# Trypanosoma brucei hypothetical protein, conserved (Tb927.11.3490)

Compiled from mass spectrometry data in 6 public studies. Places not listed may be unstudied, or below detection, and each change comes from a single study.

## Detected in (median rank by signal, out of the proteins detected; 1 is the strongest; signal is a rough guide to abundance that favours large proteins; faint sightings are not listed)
• cultured cells [no. 570 of 3700 (4 studies, 320 to 770)]
• bloodstream form [no. 650 of 3900 (1 study)]

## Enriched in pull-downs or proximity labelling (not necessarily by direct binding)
• streptavidin pull-downs from procyclic Trypanosoma brucei cells; ALPH1-TurboID (endogenous) vs parental cells without TurboID: quantified only in ALPH1 endogenous (n=2)
• streptavidin pull-downs from procyclic Trypanosoma brucei cells; CMGC kinase-TurboID vs parental cells without TurboID: quantified only in CMGC kinase bait (n=3)
• mNeonGreen-trap pull-downs from cryomilled procyclic Trypanosoma brucei cells; XRNA-mNeonGreen pull-down vs untagged wild-type cells: 11× (n=4)